**Proteins in small extracellular vesicle pellets from non-heat-inactivated foetal bovine serum [1-266 of 799]**

Foetal bovine serum (FBS) is a standard cell culture supplement, and it carries its own bovine extracellular vesicles (EVs). These are often removed by ultracentrifugation before the serum is used in EV studies. Here, small EVs were pelleted by ultracentrifugation from FBS that had been ultracentrifuged for EV depletion but not heated to inactivate complement, to see what bovine material remains and co-isolates.

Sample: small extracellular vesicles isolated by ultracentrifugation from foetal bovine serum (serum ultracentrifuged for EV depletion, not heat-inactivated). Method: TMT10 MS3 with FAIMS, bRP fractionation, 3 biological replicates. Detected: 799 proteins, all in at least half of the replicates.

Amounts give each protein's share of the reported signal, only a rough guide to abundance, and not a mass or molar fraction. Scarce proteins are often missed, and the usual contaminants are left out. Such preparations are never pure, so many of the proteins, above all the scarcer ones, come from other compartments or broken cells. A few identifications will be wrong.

| rank | symbol | protein name | abundance (ppm) | annotated in |
| --- | --- | --- | --- | --- |
| 1 | ALB | Albumin | 170000 | secreted |
| 2 | A2M | Alpha-2-macroglobulin | 81000 | secreted |
| 3 | TF | Serotransferrin | 63000 | secreted |
| 4 | AHSG | Alpha-2-HS-glycoprotein | 46000 | secreted |
| 5 | C3 | Complement C3 | 34000 | secreted and cell surface |
| 6 | SERPINA1 | Alpha-1-antiproteinase | 25000 | secreted |
| 7 | FN1 | Fibronectin | 18000 | secreted and extracellular space |
| 8 | AFP | Alpha-fetoprotein | 17000 | secreted |
| 9 | GC | Vitamin D-binding protein | 14000 | secreted |
| 10 | FETUB | Fetuin-B | 13000 | secreted |
| 11 | PLG | Plasminogen | 11000 | secreted |
| 12 | FGA | Fibrinogen alpha chain | 11000 | secreted |
| 13 | APOA1 | Apolipoprotein A-I | 10000 | secreted |
| 14 | SERPINC1 | Antithrombin-III | 9500 | secreted and extracellular space |
| 15 | ITIH4 | Inter-alpha-trypsin inhibitor heavy chain H4 | 9200 | secreted |
| 16 | FGB | Fibrinogen beta chain | 9000 | secreted |
| 17 | C4 | Complement C4 | 8800 | secreted and cell surface |
| 18 | CFH | Complement factor H | 7800 | secreted |
| 19 | FTL | Ferritin light chain | 7700 | cytoplasmic vesicle and autophagosome |
| 20 | TG | Thyroglobulin | 7700 | secreted |
| 21 | IGF2R | Cation-independent mannose-6-phosphate receptor | 7200 | Golgi and endosome membrane |
| 22 | SERPINA3-7 | Serpin A3-7 | 5900 | cytoplasmic vesicle and secretory vesicle |
| 23 | ITIH3 | Inter-alpha-trypsin inhibitor heavy chain H3 | 5700 | secreted |
| 24 | HPX | Hemopexin | 5600 | secreted |
| 25 | C7 | Complement component C7 | 5500 | secreted and target cell membrane |
| 26 | SERPINF2 | Alpha-2-antiplasmin | 5400 | secreted |
| 27 | ORM1 | Alpha-1-acid glycoprotein | 5400 | secreted |
| 28 | CAT | Catalase | 5300 | peroxisome |
| 29 | LGALS3BP | Galectin-3-binding protein | 5100 | secreted and extracellular space |
| 30 | HP | Haptoglobin | 5000 | secreted and extracellular space |
| 31 | CFB | Complement factor B | 5000 | secreted and cell surface |
| 32 | AFM | Afamin | 4800 | secreted |
| 33 | FGG | Fibrinogen gamma-B chain | 4700 | secreted |
| 34 | GSN | Gelsolin | 4200 | cytoplasm and cytoskeleton |
| 35 | P02081 | Hemoglobin fetal subunit beta | 4100 |  |
| 36 | ADIPOQ | Adiponectin | 4100 | secreted |
| 37 | TGFBI | Transforming growth factor-beta-induced protein ig-h3 | 4100 | secreted and extracellular space |
| 38 | TUBA4A | Tubulin alpha-4A chain | 4100 | cytoplasm and cytoskeleton |
| 39 | AGT | Angiotensinogen | 4000 | secreted |
| 40 | F2 | Prothrombin | 3900 | secreted and extracellular space |
| 41 | ITIH1 | Inter-alpha-trypsin inhibitor heavy chain H1 | 3600 | secreted |
| 42 | AMBP | Protein AMBP | 3500 | secreted and endoplasmic reticulum |
| 43 | FTH1 | Ferritin heavy chain | 3500 | cytoplasm and lysosome |
| 44 | ILK | Scaffold protein ILK | 3400 | cell junction and focal adhesion |
| 45 | PYGL | Glycogen phosphorylase, liver form | 3400 | cytoplasm and cytosol |
| 46 | MYL6 | Myosin light polypeptide 6 | 3300 |  |
| 47 | HSP90AA1 | Heat shock protein HSP 90-alpha | 3200 | nucleus and cytoplasm |
| 48 | C4BPA | C4b-binding protein alpha chain | 3100 | secreted |
| 49 | SERPINA5 | Plasma serine protease inhibitor | 3000 | secreted and extracellular space |
| 50 | PSMA1 | Proteasome subunit alpha type-1 | 2900 | cytoplasm and nucleus |
| 51 | F5 | Coagulation factor V | 2800 | secreted |
| 52 | SERPINA7 | Thyroxine-binding globulin | 2800 | secreted |
| 53 | VNN1 | Pantetheinase | 2600 | cell membrane |
| 54 | APOH | Beta-2-glycoprotein 1 | 2500 | secreted |
| 55 | A1BG | Alpha-1B-glycoprotein | 2500 | secreted |
| 56 | PROS1 | Vitamin K-dependent protein S | 2400 | secreted |
| 57 | FASN | Fatty acid synthase | 2400 | cytoplasm and melanosome |
| 58 | C9 | Complement component C9 | 2300 | secreted and target cell membrane |
| 59 | HBA | Hemoglobin subunit alpha | 2300 |  |
| 60 | EEF1A1 | Elongation factor 1-alpha 1 | 2300 | cytoplasm and nucleus |
| 61 | SERPINF1 | Pigment epithelium-derived factor | 2300 | secreted and melanosome |
| 62 | HBB | Hemoglobin subunit beta | 2300 |  |
| 63 | THBS4 | Thrombospondin-4 | 2200 | endoplasmic reticulum and sarcoplasmic reticulum |
| 64 | COLEC11 | Collectin-11 | 2200 | secreted |
| 65 | KLKB1 | Plasma kallikrein | 2200 | secreted |
| 66 | CDH5 | Cadherin-5 | 2200 | cell junction and adherens junction |
| 67 | APOA2 | Apolipoprotein A-II | 2100 | secreted |
| 68 | CLTC | Clathrin heavy chain 1 | 2100 | cytoplasmic vesicle membrane and membrane |
| 69 | SPP2 | Secreted phosphoprotein 24 | 2000 | secreted |
| 70 | UGP2 | UTP--glucose-1-phosphate uridylyltransferase | 2000 | cytoplasm |
| 71 | FABP1 | Fatty acid-binding protein, liver | 2000 | cytoplasm |
| 72 | C1S | Complement C1s subcomponent | 2000 | secreted and cell surface |
| 73 | ACLY | ATP-citrate synthase | 1900 | cytoplasm and cytosol |
| 74 | KNG1 | Kininogen-1 | 1900 | secreted and extracellular space |
| 75 | CLU | Clusterin | 1800 | secreted and nucleus |
| 76 | MAN2B1 | Lysosomal alpha-mannosidase | 1700 | lysosome |
| 77 | LUM | Lumican | 1700 | secreted and extracellular space |
| 78 | TUBA1C | Tubulin alpha-1C chain | 1700 | cytoplasm and cytoskeleton |
| 79 | CD9 | CD9 antigen | 1600 | cell membrane and membrane |
| 80 | AHCY | Adenosylhomocysteinase | 1600 | cytoplasm and melanosome |
| 81 | RPL4 | Large ribosomal subunit protein uL4 | 1500 | cytoplasm |
| 82 | APOD | Apolipoprotein D | 1500 | secreted |
| 83 | HRG | Histidine-rich glycoprotein | 1500 | secreted |
| 84 | F10 | Coagulation factor X | 1500 | secreted |
| 85 | COL1A2 | Collagen alpha-2(I) chain | 1500 | secreted and extracellular space |
| 86 | LDHB | L-lactate dehydrogenase B chain | 1400 | cytoplasm and mitochondrion |
| 87 | C1QB | Complement C1q subcomponent subunit B | 1400 | secreted and cell surface |
| 88 | FAP | Prolyl endopeptidase FAP | 1300 | cell surface and cell membrane |
| 89 | ACTB | Actin, cytoplasmic 1 | 1300 | cytoplasm and cytoskeleton |
| 90 | PSMA6 | Proteasome subunit alpha type-6 | 1300 | cytoplasm and nucleus |
| 91 | PDE5A | cGMP-specific 3',5'-cyclic phosphodiesterase | 1300 |  |
| 92 | TTR | Transthyretin | 1300 | secreted |
| 93 | CPB2 | Carboxypeptidase B2 | 1300 | secreted |
| 94 | PYGB | Glycogen phosphorylase, brain form | 1200 |  |
| 95 | PSMB1 | Proteasome subunit beta type-1 | 1200 | cytoplasm and nucleus |
| 96 | HABP2 | Factor VII-activating protease | 1200 | secreted |
| 97 | HSPA1A | Heat shock 70 kDa protein 1A | 1200 | cytoplasm and nucleus |
| 98 | HPD | 4-hydroxyphenylpyruvate dioxygenase | 1200 | cytoplasm and endoplasmic reticulum |
| 99 | USO1 | General vesicular transport factor p115 | 1200 | cytoplasm and cytosol |
| 100 | RAN | GTP-binding nuclear protein Ran | 1200 | nucleus and cytoplasm |
| 101 | COMP | Cartilage oligomeric matrix protein | 1200 | secreted and extracellular space |
| 102 | MSN | Moesin | 1200 | cell membrane and cytoplasm |
| 103 | ALDOB | Fructose-bisphosphate aldolase B | 1200 | cytoplasm and cytosol |
| 104 | APOA4 | Apolipoprotein A-IV | 1200 | secreted |
| 105 | PROC | Vitamin K-dependent protein C | 1200 | secreted and Golgi |
| 106 | RBP4 | Retinol-binding protein 4 | 1200 | secreted |
| 107 | PDZK1 | Na(+)/H(+) exchange regulatory cofactor NHE-RF3 | 1100 | membrane and cell membrane |
| 108 | GPLD1 | Phosphatidylinositol-glycan-specific phospholipase D | 1100 | secreted |
| 109 | RUVBL2 | RuvB-like 2 | 1100 | nucleus and nucleoplasm |
| 110 | UGDH | UDP-glucose 6-dehydrogenase | 1100 |  |
| 111 | SERPINA6 | Corticosteroid-binding globulin | 1100 | secreted |
| 112 | ANXA11 | Annexin A11 | 1100 | cytoplasm and melanosome |
| 113 | FERMT3 | Fermitin family homolog 3 | 1100 | cell projection and podosome |
| 114 | S100A8 | Protein S100-A8 | 1100 | secreted and cytoplasm |
| 115 | BHMT | Betaine--homocysteine S-methyltransferase 1 | 1100 | cytoplasm and cytosol |
| 116 | DPYSL2 | Dihydropyrimidinase-related protein 2 | 1100 | cytoplasm and cytosol |
| 117 | PSMA2 | Proteasome subunit alpha type-2 | 1100 | cytoplasm and nucleus |
| 118 | ACTN1 | Alpha-actinin-1 | 1100 | cytoplasm and cytoskeleton |
| 119 | LDHA | L-lactate dehydrogenase A chain | 1100 | cytoplasm |
| 120 | SOD1 | Superoxide dismutase [Cu-Zn] | 1000 | cytoplasm and nucleus |
| 121 | PSMD2 | 26S proteasome non-ATPase regulatory subunit 2 | 1000 |  |
| 122 | DPYD | Dihydropyrimidine dehydrogenase [NADP(+)] | 1000 | cytoplasm |
| 123 | C6 | Complement component C6 | 1000 | secreted and target cell membrane |
| 124 | FSTL1 | Follistatin-related protein 1 | 1000 | secreted |
| 125 | MBL | Mannose-binding protein C | 1000 | secreted |
| 126 | HSPA8 | Heat shock cognate 71 kDa protein | 1000 | cytoplasm and melanosome |
| 127 | SPP1 | Osteopontin | 1000 | secreted |
| 128 | ENO1 | Alpha-enolase | 1000 | cytoplasm and cell membrane |
| 129 | S100A12 | Protein S100-A12 | 1000 | secreted and cytoplasm |
| 130 | APOE | Apolipoprotein E | 1000 | secreted and extracellular space |
| 131 | KNG2 | Kininogen-2 | 990 | secreted and extracellular space |
| 132 | PSMB6 | Proteasome subunit beta type-6 | 990 | cytoplasm and nucleus |
| 133 | SERPINA3-8 | Serpin A3-8 | 980 | cytoplasmic vesicle and secretory vesicle |
| 134 | THBS1 | Thrombospondin-1 | 970 | secreted and cell surface |
| 135 | VWF | von Willebrand factor | 960 | secreted and extracellular space |
| 136 | P62803 | Histone H4 | 960 | nucleus and chromosome |
| 137 | PSMB5 | Proteasome subunit beta type-5 | 950 | cytoplasm and nucleus |
| 138 | PGK1 | Phosphoglycerate kinase 1 | 940 | cytoplasm and cytosol |
| 139 | CA2 | Carbonic anhydrase 2 | 940 | cytoplasm and cell membrane |
| 140 | GALK1 | Galactokinase | 940 |  |
| 141 | MST1 | Hepatocyte growth factor-like protein | 930 | secreted |
| 142 | P50448 | Factor XIIa inhibitor | 930 | secreted |
| 143 | F13A1 | Coagulation factor XIII A chain | 910 | cytoplasm and secreted |
| 144 | PGM1 | Phosphoglucomutase-1 | 910 | cytoplasm |
| 145 | PRDX1 | Peroxiredoxin-1 | 910 | cytoplasm |
| 146 | WDR1 | WD repeat-containing protein 1 | 890 | cytoplasm and cytoskeleton |
| 147 | RGN | Regucalcin | 890 | cytoplasm |
| 148 | S100A9 | Protein S100-A9 | 890 | secreted and cytoplasm |
| 149 | LASP1 | LIM and SH3 domain protein 1 | 890 | cytoplasm and cell cortex |
| 150 | RPS8 | Small ribosomal subunit protein eS8 | 880 | cytoplasm and membrane |
| 151 | CAP1 | Adenylyl cyclase-associated protein 1 | 850 | cell membrane |
| 152 | ASS1 | Argininosuccinate synthase | 840 | cytoplasm and cytosol |
| 153 | ANXA1 | Annexin A1 | 840 | nucleus and cytoplasm |
| 154 | CD81 | CD81 antigen | 840 | cell membrane and basolateral cell membrane |
| 155 | IGFBP2 | Insulin-like growth factor-binding protein 2 | 830 | secreted |
| 156 | ASPN | Asporin | 830 | secreted and extracellular space |
| 157 | CCT3 | T-complex protein 1 subunit gamma | 820 | cytoplasm |
| 158 | PHGDH | D-3-phosphoglycerate dehydrogenase | 820 |  |
| 159 | EIF3C | Eukaryotic translation initiation factor 3 subunit C | 810 | cytoplasm |
| 160 | PSMA7 | Proteasome subunit alpha type-7 | 810 | cytoplasm and nucleus |
| 161 | CAND1 | Cullin-associated NEDD8-dissociated protein 1 | 810 | cytoplasm and nucleus |
| 162 | GNPTG | N-acetylglucosamine-1-phosphotransferase subunit gamma | 800 | secreted and Golgi |
| 163 | CCT8 | T-complex protein 1 subunit theta | 790 | cytoplasm and cytoskeleton |
| 164 | EEF2 | Elongation factor 2 | 790 | cytoplasm and nucleus |
| 165 | CD63 | CD63 antigen | 790 | cell membrane and lysosome |
| 166 | RPS11 | Small ribosomal subunit protein uS17 | 780 | cytoplasm and nucleus |
| 167 | ITGB1 | Integrin beta-1 | 780 | cell membrane and cell projection |
| 168 | TUBB5 | Tubulin beta-5 chain | 780 | cytoplasm and cytoskeleton |
| 169 | ACTN4 | Alpha-actinin-4 | 770 | nucleus and cytoplasm |
| 170 | DCTN2 | Dynactin subunit 2 | 770 | cytoplasm and cytoskeleton |
| 171 | EEF1G | Elongation factor 1-gamma | 750 |  |
| 172 | UBA1 | Ubiquitin-like modifier-activating enzyme 1 | 750 | cytoplasm and mitochondrion |
| 173 | IDH1 | Isocitrate dehydrogenase [NADP] cytoplasmic | 740 | cytoplasm and cytosol |
| 174 | LAP3 | Cytosol aminopeptidase | 730 | cytoplasm |
| 175 | TXN | Thioredoxin | 720 | nucleus and cytoplasm |
| 176 | HSPA5 | Endoplasmic reticulum chaperone BiP | 710 | endoplasmic reticulum and melanosome |
| 177 | CHIA | Acidic mammalian chitinase | 710 | cytoplasm and secreted |
| 178 | AOC3 | Amine oxidase [copper-containing] 3 | 710 | cell membrane |
| 179 | KCMF1 | E3 ubiquitin-protein ligase KCMF1 | 700 | cytoplasm and late endosome |
| 180 | PABPC1 | Polyadenylate-binding protein 1 | 690 | cytoplasm and stress granule |
| 181 | SERPINB1 | Leukocyte elastase inhibitor | 690 | secreted and cytoplasm |
| 182 | CCT4 | T-complex protein 1 subunit delta | 690 | cytoplasm and melanosome |
| 183 | PRDX2 | Peroxiredoxin-2 | 690 | cytoplasm |
| 184 | Q2KIU3 | Protein HP-25 homolog 2 | 690 | secreted |
| 185 | ACTC1 | Actin, alpha cardiac muscle 1 | 670 | cytoplasm and cytoskeleton |
| 186 | RAP1B | Ras-related protein Rap-1b | 670 | cell membrane and cytoplasm |
| 187 | MAT1A | S-adenosylmethionine synthase isoform type-1 | 670 |  |
| 188 | CLEC3B | Tetranectin | 660 | secreted |
| 189 | LIPC | Hepatic triacylglycerol lipase | 660 | secreted |
| 190 | RPL17 | Large ribosomal subunit protein uL22 | 650 | cytoplasm |
| 191 | PTX3 | Pentraxin-related protein PTX3 | 650 | secreted |
| 192 | PFN1 | Profilin-1 | 650 | cytoplasm and cytoskeleton |
| 193 | CCT2 | T-complex protein 1 subunit beta | 650 | cytoplasm |
| 194 | UBC | Polyubiquitin-C | 650 | cytoplasm and nucleus |
| 195 | AP3B1 | AP-3 complex subunit beta-1 | 640 | cytoplasmic vesicle and clathrin-coated vesicle membrane |
| 196 | Q2KIT0 | Protein HP-20 homolog | 640 | secreted |
| 197 | PGLYRP1 | Peptidoglycan recognition protein 1 | 640 | secreted and cytoplasmic granule |
| 198 | SULT1A1 | Sulfotransferase 1A1 | 640 | cytoplasm |
| 199 | EXT2 | Exostosin-2 | 630 | Golgi and endoplasmic reticulum |
| 200 | RPLP2 | Large ribosomal subunit protein P2 | 630 |  |
| 201 | SELP | P-selectin | 630 | cell membrane |
| 202 | PTGES3 | Prostaglandin E synthase 3 | 630 | cytoplasm |
| 203 | HMGB1 | High mobility group protein B1 | 630 | nucleus and chromosome |
| 204 | ACO1 | Cytoplasmic aconitate hydratase | 630 | cytoplasm and cytosol |
| 205 | TPI1 | Triosephosphate isomerase | 620 | cytoplasm |
| 206 | ANP32A | Acidic leucine-rich nuclear phosphoprotein 32 family member A | 620 | nucleus and cytoplasm |
| 207 | Q2KIX7 | Protein HP-25 homolog 1 | 610 | secreted |
| 208 | HAAO | 3-hydroxyanthranilate 3,4-dioxygenase | 610 | cytoplasm and cytosol |
| 209 | CTSC | Dipeptidyl peptidase 1 | 600 | lysosome |
| 210 | TES | Testin | 600 | cytoplasm and cell junction |
| 211 | PSMB3 | Proteasome subunit beta type-3 | 590 | cytoplasm and nucleus |
| 212 | DDAH2 | Putative hydrolase DDAH2 | 590 | cytoplasm and mitochondrion |
| 213 | ANXA5 | Annexin A5 | 580 |  |
| 214 | SORD | Sorbitol dehydrogenase | 570 | mitochondrion and cell projection |
| 215 | TUBB4B | Tubulin beta-4B chain | 570 | cytoplasm and cytoskeleton |
| 216 | PPP2R1A | Serine/threonine-protein phosphatase 2A 65 kDa regulatory subunit A alpha isoform | 560 | cytoplasm and nucleus |
| 217 | DNM1L | Dynamin-1-like protein | 560 | cytoplasm and cytosol |
| 218 | YWHAE | 14-3-3 protein epsilon | 560 | nucleus and cytoplasm |
| 219 | ASL | Argininosuccinate lyase | 560 |  |
| 220 | CDH6 | Cadherin-6 | 560 | cell membrane |
| 221 | GGH | Gamma-glutamyl hydrolase | 560 | secreted and extracellular space |
| 222 | OLFML3 | Olfactomedin-like protein 3 | 550 | secreted |
| 223 | AKR1A1 | Aldo-keto reductase family 1 member A1 | 550 | cytoplasm and cytosol |
| 224 | TAGLN2 | Transgelin-2 | 550 |  |
| 225 | EPB41 | Protein 4.1 | 540 | nucleus and cytoplasm |
| 226 | F11 | Coagulation factor XI | 540 | secreted |
| 227 | CNTN1 | Contactin-1 | 540 | cell membrane |
| 228 | CCT7 | T-complex protein 1 subunit eta | 540 | cytoplasm |
| 229 | GDI2 | Rab GDP dissociation inhibitor beta | 540 | cytoplasm and membrane |
| 230 | HSPB1 | Heat shock protein beta-1 | 540 | cytoplasm and nucleus |
| 231 | PFKL | ATP-dependent 6-phosphofructokinase, liver type | 530 | cytoplasm |
| 232 | F11R | Junctional adhesion molecule A | 530 | cell junction and tight junction |
| 233 | ISYNA1 | Inositol-3-phosphate synthase 1 | 530 | cytoplasm |
| 234 | PSMA5 | Proteasome subunit alpha type-5 | 520 | cytoplasm and nucleus |
| 235 | FCN2 | Ficolin-2 | 520 | secreted |
| 236 | NUCB1 | Nucleobindin-1 | 510 | Golgi and cytoplasm |
| 237 | ALDH9A1 | 4-trimethylaminobutyraldehyde dehydrogenase | 510 | cytoplasm and cytosol |
| 238 | ARF4 | ADP-ribosylation factor 4 | 500 | Golgi and membrane |
| 239 | COTL1 | Coactosin-like protein | 500 | cytoplasm and cytoskeleton |
| 240 | AP3D1 | AP-3 complex subunit delta-1 | 490 | cytoplasm and Golgi |
| 241 | C1QA | Complement C1q subcomponent subunit A | 490 | secreted and cell surface |
| 242 | QPRT | Nicotinate-nucleotide pyrophosphorylase [carboxylating] | 480 |  |
| 243 | ESD | S-formylglutathione hydrolase | 480 | cytoplasm and cytoplasmic vesicle |
| 244 | MYOC | Myocilin | 480 | secreted and Golgi |
| 245 | SELENOP | Selenoprotein P | 480 | secreted |
| 246 | FKBP4 | Peptidyl-prolyl cis-trans isomerase FKBP4 | 480 | cytoplasm and cytosol |
| 247 | GSTA1 | Glutathione S-transferase A1 | 470 | cytoplasm |
| 248 | P04815 | Spleen trypsin inhibitor I | 470 | secreted |
| 249 | PPIA | Peptidyl-prolyl cis-trans isomerase A | 460 | cytoplasm and secreted |
| 250 | LBP | Lipopolysaccharide-binding protein | 460 | secreted and cytoplasmic granule membrane |
| 251 | IGFBP3 | Insulin-like growth factor-binding protein 3 | 460 | secreted and nucleus |
| 252 | PSMB4 | Proteasome subunit beta type-4 | 460 | cytoplasm and nucleus |
| 253 | TIMP3 | Metalloproteinase inhibitor 3 | 450 | secreted and extracellular space |
| 254 | CSTB | Cystatin-B | 450 | cytoplasm |
| 255 | IGFBP6 | Insulin-like growth factor-binding protein 6 | 450 | secreted |
| 256 | CDC42 | Cell division control protein 42 homolog | 450 | cell membrane and midbody |
| 257 | CPPED1 | Serine/threonine-protein phosphatase CPPED1 | 440 | cytoplasm |
| 258 | PSMA4 | Proteasome subunit alpha type-4 | 440 | cytoplasm and nucleus |
| 259 | RPL13 | Large ribosomal subunit protein eL13 | 440 | cytoplasm |
| 260 | PROZ | Vitamin K-dependent protein Z | 440 | secreted |
| 261 | CTSD | Cathepsin D | 440 | lysosome and melanosome |
| 262 | OIT3 | Oncoprotein-induced transcript 3 protein | 440 | nucleus |
| 263 | PSMC2 | 26S proteasome regulatory subunit 7 | 440 | cytoplasm and nucleus |
| 264 | SULT1E1 | Sulfotransferase 1E1 | 440 | cytoplasm and cytosol |
| 265 | ADSL | Adenylosuccinate lyase | 430 |  |
| 266 | CALR | Calreticulin | 430 | endoplasmic reticulum and cytoplasm |

The most abundant proteins are soluble plasma proteins such as albumin, alpha-2-macroglobulin, serotransferrin, fetuin-A (AHSG) and complement C3, along with the fetal marker alpha-fetoprotein. This shows that small EV pellets from serum carry a large load of co-isolated serum proteins. Vesicle-associated and cytoplasmic proteins are present but less abundant. Values are each protein's share of the total protein signal, not absolute amounts.